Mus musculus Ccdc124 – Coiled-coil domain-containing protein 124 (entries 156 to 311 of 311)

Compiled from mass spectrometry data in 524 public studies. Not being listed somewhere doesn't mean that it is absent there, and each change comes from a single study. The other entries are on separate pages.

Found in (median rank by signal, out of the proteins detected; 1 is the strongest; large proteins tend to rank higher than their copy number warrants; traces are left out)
- primary neurons  #3300 of 9200 (1 study)
- kidney medullary cells  #2300 of 4200 (1 study)
- epididymal white adipose tissue  #2600 of 5500 (2 studies, 2300 to 2900)
- activated B cells  #3100 of 7800 (2 studies, 1500 to 4800)
- stomach  #3100 of 7700 (3 studies, 2300 to 3700)
- primary myoblasts  #2500 of 5000 (2 studies)
- MIN6 cells  #3300 of 8300 (1 study)
- RAW264.7 cells (Mus musculus with Streptococcus suis)  #1900 of 2800 (1 study)
- gastruloids  #2600 of 5000 (1 study)
- muscle satellite cells  #1900 of 2700 (1 study)
- B cells  #2800 of 6000 (3 studies, 1300 to 3600)
- colon epithelial cells  #3000 of 6800 (3 studies, 1300 to 3800)
- visceral adipose tissue  #2900 of 6300 (2 studies, 1800 to 4000)
- colon  #3200 of 7500 (5 studies, 1200 to 4000)
- cerebral cortex  #3000 of 6700 (8 studies, middle half 2700 to 3100)
- cortical neurons (Mus musculus with West Nile virus)  #2600 of 4800 (1 study)
- forebrain excitatory neurons  #2500 of 4700 (1 study)
- cerebellum  #2800 of 5700 (6 studies, 2000 to 3800)
- cortico-hippocampal neurons  #2300 of 4000 (1 study)
- left ventricle  #2600 of 4800 (5 studies, 1600 to 2900)
- brain  #2900 of 6000 (26 studies, middle half 2300 to 3600)
- midbrain  #2700 of 5100 (1 study)
- muscle-tendon junction  #2200 of 3400 (1 study)
- lung  #3000 of 6500 (12 studies, middle half 2000 to 3800)
- pancreatic islets  #3200 of 7200 (4 studies, 2300 to 4100)
- thoracic aorta  #3400 of 7900 (1 study)
- bEnd.3 cells  #2800 of 5300 (2 studies, 2300 to 3300)
- intestinal epithelial cells  #3200 of 7300 (1 study)
- T-cell blasts  #2400 of 4100 (1 study)
- paw skin  #3200 of 6900 (2 studies, 2700 to 3700)
- astrocytes  #3200 of 6800 (2 studies, 3100 to 3200)
- ML-1 cells  #3200 of 7000 (1 study)
- cortical neurons  #3000 of 6000 (5 studies, 540 to 3700)
- aorta  #2700 of 4800 (1 study)
- iKras PDAC cells  #2800 of 5100 (1 study)
- preCFU-E bone marrow progenitors  #2600 of 4400 (1 study)
- kidney tubules  #3100 of 6100 (2 studies, 2800 to 3300)
- preosteoclasts  #2900 of 5600 (1 study)
- intestinal organoids  #2900 of 5300 (2 studies, 2200 to 3600)
- macrophages  #3000 of 5500 (2 studies, 2300 to 3600)
- immortalized macrophages  #2400 of 3400 (2 studies, 1300 to 3400)
- J774A.1 cells  #3100 of 5900 (1 study)
- hippocampus  #3000 of 5500 (15 studies, middle half 2400 to 3800)
- splenic red pulp macrophages  #3300 of 6400 (1 study)
- peritoneal exudate cells  #2800 of 4700 (1 study)
- colon (Mus musculus with Citrobacter rodentium)  #2800 of 4700 (1 study)
- right ventricle  #2900 of 4900 (3 studies, 2800 to 2900)
- Hoxb8 progenitor cells  #2900 of 4800 (1 study)
- ovary  #3500 of 6900 (2 studies, 3100 to 3900)
- hypothalamus  #3400 of 6700 (4 studies, 2600 to 4600)
- prefrontal cortex  #3200 of 5600 (4 studies, 2300 to 4300)
- calvarial osteoblasts  #3000 of 4800 (1 study)
- calvaria  #2900 of 4600 (1 study)
- liver sinusoidal endothelial cells  #3500 of 6500 (1 study)
- striatum  #3200 of 5700 (5 studies, 2200 to 4200)
- neural retina  #3400 of 6200 (2 studies, 3200 to 3700)
- hippocampal neurons  #3700 of 7300 (2 studies, 3300 to 4100)
- gonadal white adipocytes  #3800 of 7600 (1 study)
- kidney  #3400 of 6000 (15 studies, middle half 2900 to 3500)
- small intestine  #3400 of 6000 (2 studies, 2300 to 4500)
- γδT17 cells  #3400 of 6100 (1 study)
- subcutaneous adipose tissue  #3500 of 6200 (2 studies, 1700 to 5200)
- left atrium  #3200 of 5300 (2 studies, 2900 to 3500)
- IMG microglial cells  #3900 of 7700 (2 studies, 3700 to 4100)
- blood myeloid cells  #3500 of 6000 (1 study)
- small intestine epithelium  #3200 of 4900 (1 study)
- subcutaneous white adipose tissue  #3700 of 6100 (3 studies, 1900 to 4500)
- NSC-34 cells  #3800 of 6300 (1 study)
- pericytes  #3400 of 5000 (1 study)
- nucleus accumbens  #3600 of 5400 (1 study)
- brain endothelial cells  #4200 of 7200 (1 study)
- spinal cord macrophages  #4600 of 8400 (1 study)
- forebrain  #4400 of 7600 (1 study)
- cortical astrocytes  #4300 of 6500 (1 study)
- proximal colon  #4100 of 5900 (1 study)
- kidney glomerulus  #6000 of 8800 (1 study)

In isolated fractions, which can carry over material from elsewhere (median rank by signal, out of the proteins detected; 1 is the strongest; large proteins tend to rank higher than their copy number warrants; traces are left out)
- neocortex, 80S ribosomes  #160 of 2200 (1 study)
- testis, 80S ribosomes  #150 of 1400 (1 study)
- embryonic tissues, ribosomes  #160 of 570 (1 study)
- neocortex, polysomes  #340 of 2000 (1 study)
- macrophages, ribosomes  #340 of 1400 (1 study)
- embryonic stem cells, acid-extracted histones  #310 of 1200 (1 study)
- kidney, nuclear extract  #890 of 7200 (1 study)
- liver, nuclear extract  #860 of 6500 (1 study)
- embryonic fibroblasts, chromatin gradient fraction 4  #540 of 1900 (1 study)
- retina photoreceptor segments, photoreceptor segments  #740 of 3000 (1 study)
- brain microvessels, microvascular fragments  #1400 of 9100 (1 study)
- stem cells, chromatin  #990 of 4300 (1 study)
- mesothelial cells, cytosol  #1100 of 4200 (1 study)
- embryonic stem cells, nucleus  #1500 of 6700 (1 study)
- bone marrow, cytoplasm  #1700 of 8000 (1 study)
- pluripotent stem cells, chromatin  #1400 of 5600 (1 study)
- C2C12 cells, cytoplasm  #1600 of 6900 (1 study)
- heart left ventricle, soluble fraction  #1600 of 5500 (1 study)
- lung, nuclear extract  #1900 of 7400 (1 study)

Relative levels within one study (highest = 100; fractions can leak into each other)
- left ventricle 100, right ventricle 68, left atrium 46, right atrium 28
- liver 100, kidney 74, brain 37
- thymus 100, spleen 87, kidney 13
- blastocyst 100, morula 99, 8-cell embryo 66, 4-cell embryo 56, down to MII oocytes 41
- BV-2 cells 100, microglia 83, cultured microglia 30
- skeletal muscle 100, liver 63, heart 42, kidney 34, down to spleen 17

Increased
- whole aorta of Srf-floxed mice treated with tamoxifen | smooth muscle Srf knockout vs Cre-negative control | 1.5-fold (n=6)
- primary B cells from mouse lymph nodes, activated in culture | LPS + IL-4 stimulation vs naive | 1.8-fold (n=3)
- primary B cells from mouse lymph nodes | activated vs naive | 1.9-fold (n=3)
- B cells purified from lymph nodes of adult C57BL/6 mice | anti-IgM (40 h) vs naive | 1.6-fold (n=3)
- B cells purified from lymph nodes of adult C57BL/6 mice | anti-IgM + anti-CD40 (40 h) vs naive | 1.7-fold (n=3)
- B cells purified from lymph nodes of adult C57BL/6 mice | anti-IgM + anti-CD40 + IL-4 (40 h) vs naive | 1.6-fold (n=3)
- B cells purified from lymph nodes of adult C57BL/6 mice | anti-IgM + IL-4 (40 h) vs naive | 1.5-fold (n=3)
- subcellular fractions of mouse Ba/F3 cells expressing FLT3-ITD in the juxtamembrane domain | midostaurin (100 nM, 24 h) vs untreated | 1.7-fold (n=3)
- membrane fraction of bone marrow cells from INR leukemic mice co-cultured with bone marrow endothelial cells | Compound 27 Elovl1 inhibitor (7 days) vs vehicle | 1.7-fold (n=3)
- flow-sorted bone marrow neutrophils of adult mice | Candida albicans infection (5 days) vs PBS injection | 1.6-fold (n=3)
- myelin purified from brains of mice | Fa2h knockout vs wild type, at 13 months of age | 2-fold (n=3)
- epiblast-like cells differentiated for 48 h from mouse J1 embryonic stem cells vs naive mouse J1 embryonic stem cells cultured in 2i/LIF | epiblast-like cells (48 h differentiation) vs naive embryonic stem cells, both wild type | 1.7-fold (n=3)
- NP-40 soluble fraction of left ventricles of 14-17 week old mice | Rbm20 P635L knock-in vs wild type | 1.3-fold (n=6)
- immortalized bone-marrow-derived macrophages from mice | Pam3CSK4 priming then transfected Kdo2-lipid A vs untreated | 1.9-fold (n=3)
- immortalized bone-marrow-derived macrophages from mice | Pam3CSK4 priming then transfected lipid IVa vs untreated | 1.8-fold (n=3)
- intestinal epithelial cells isolated from the colon of mice | wild-type Citrobacter rodentium infection vs uninfected | 2.7-fold (n=2)
- livers of adult female mice after 24 h fasting | hepatocyte Tsc1 knockout with RagA GTP vs wild type | 1.5-fold (n=4)
- liver of male C57BL/6J mice | cold (5 °C) vs thermoneutral (30 °C), 3 weeks | 1.6-fold (n=8)
- oocyte-like cells (mini-oocytes) induced in culture from mouse embryonic stem cells vs fully grown oocytes collected from ovaries of mice | 4F mini-oocytes (day 21) vs in vivo fully grown oocytes | 2.6-fold (n=3)
- oocyte-like cells (mini-oocytes) induced in culture from mouse embryonic stem cells vs fully grown oocytes collected from ovaries of mice | 8F mini-oocytes (day 21) vs in vivo fully grown oocytes | 1.9-fold (n=3)
- naive CD4+ T cells purified from spleens of mice | 24 h activation with anti-CD3/CD28 vs resting, young mice | 2-fold (n=3)
- subcutaneous white adipose tissue of male C57BL/6J mice | cold (5 °C) vs thermoneutral (30 °C), 3 weeks | 1.7-fold (n=5)

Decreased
- single pre-implantation mouse embryos | mTOR inhibitor (5 days) vs normal E4.5 | 1.5-fold (n=4)
- brain of C57BL/6J mice | 4 weeks vs 1 week of age | 1.7-fold (n=9)
- EpCAM+ colonic epithelial cells sorted from distal colon of C57BL/6 mice | C. rodentium-attached vs non-attached cells, CRM12 infection at 6 dpi | 1.4-fold (n=3)
- mouse embryonic fibroblasts and early iPSC colonies during reprogramming with Yamanaka factors | CYLD-deficient vs wild-type, day 3 of reprogramming | 1.6-fold (n=3)
- mouse embryonic fibroblasts and early iPSC colonies during reprogramming with Yamanaka factors | CYLD-deficient vs wild-type, day 4 of reprogramming | 1.9-fold (n=3)
- mouse embryonic fibroblasts and early iPSC colonies during reprogramming with Yamanaka factors | day 3 vs day 0 of reprogramming, CYLD-deficient | 2.2-fold (n=3)
- mouse E14 embryonic stem cells | mTOR inhibitor (48 h) vs untreated | 1.9-fold (n=3)
- gastrocnemius muscle of adult male mice | COX10 knockout vs wild type | 1.7-fold (n=3)
- mini-gut organoids grown from mouse Lgr5+ intestinal stem cells in Matrigel | differentiated enterocyte-like state (Wnt inhibition with IWP-2) vs crypt-like state (Wnt stimulation with CHIR99021) | 1.8-fold (n=3)
- mini-gut organoids grown in Matrigel from mouse Lgr5+ intestinal stem cells | differentiated (Wnt inhibition, IWP-2) vs crypt-like (Wnt stimulation, CHIR99021) | 1.8-fold (n=3)
- CD11b-positive microglia isolated from cerebrum of mice | APP NL-G-F knock-in vs wild type, 12 months old | 2.5-fold (n=3)
- mouse NIH/3T3 fibroblasts | cycloheximide vs control | 2.8-fold (n=4)
- oocytes isolated from mouse ovaries | postnatal day 5 vs day 2 | 2.1-fold (n=6)
- cultured NG2-positive pericytes from mouse skin | siRNA knockdown vs negative control siRNA | 2.4-fold (n=3)
- primary hepatocytes isolated from liver of adult male C57BL/6NTac mice and 2D-cultured vs liver of adult male C57BL/6NTac mice | 24 h 2D culture of primary hepatocytes vs whole liver | 3.6-fold (n=8)
- testis of six-week-old male C57 mice | NHWD870 (4 mg/kg, 3 weeks) vs untreated | 1.6-fold (n=3)

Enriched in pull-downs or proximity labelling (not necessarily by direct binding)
- streptavidin pull-downs of biotinylated proteins from cortex of adult mice with astrocyte-specific AAV expression | astrocyte TurboID pull-down vs tdTomato control pull-down, both LPS-injected | quantified only in TurboID LPS (n=3)
- BiCAP GFP-trap pull-downs of FAM134B1-Venus fragment complexes from C2C12 myotubes | FAM134B1/FAM134B2 complex pull-down vs uninduced control | 2.9-fold (n=4)
- primary hippocampal neurons from wild-type neonatal mice cultured to DIV12, biotinylated by antibody-guided proximity labeling | anti-IgLON5 antibody-induced IgLON5 cluster proximity labeling vs control IgG labeling | quantified only in anti-IgLON5 (n=4)
- TurboGFP-Trap pull-downs from mouse IBA brown pre-adipocyte cells with doxycycline-inducible tGFP constructs | TRIB3-tGFP pull-down vs tGFP alone | quantified only in TRIB3-tGFP (n=3)

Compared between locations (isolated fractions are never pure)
- FACS-sorted cells from mouse embryonic stem cell-derived gastruloids | GFP-positive vs reporter-negative cells | 1.5-fold lower (n=3)
- Mus musculus | kidney vs brain | 2-fold higher (n=2)
- heart tissue of mice | left atrium vs left ventricle | 2-fold lower (n=3)
- Mus musculus | liver vs brain | 2.7-fold higher (n=2)
- Mus musculus | liver vs brain | 1.4-fold higher (n=2)
- Mus musculus nuclear extract | lung vs liver, ZT7 | 2.9-fold lower (n=3)
- Mus musculus | outer nuclear layer vs photoreceptor segments, in control mice | 2.8-fold lower (n=6)
- heart tissue of mice | right atrium vs right ventricle | 2.3-fold lower (n=3)

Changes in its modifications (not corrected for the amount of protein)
- S117 phosphorylation (Q9D8X2): mouse 3T3-L1 adipocytes differentiated in culture | insulin (100 nM, 10 min) vs no insulin, in antimycin A-treated cells | 2.2-fold lower (n=4)
- S117 phosphorylation (Q9D8X2): mouse 3T3-L1 adipocytes differentiated in culture | dexamethasone vs untreated, both unstimulated | 3.5-fold higher (n=4)
- S136 phosphorylation (Q9D8X2): mouse embryonic stem cells grown in SILAC medium | etoposide (0.5 µM, 4 h) vs untreated | 1.5-fold higher (n=2)
- S136 phosphorylation (Q9D8X2): quiescent primary lung fibroblasts from mice, grown to confluence in culture | 32 °C vs 37 °C, both in 350 mOsm/l medium | 2.3-fold lower (n=2)
- Y38 phosphotyrosine (Q9D8X2): mouse NMuMG mammary epithelial cells stably expressing the indicated construct | Fgfr2 lacking exon 18 vs full-length Fgfr2 | 1.8-fold higher (n=3)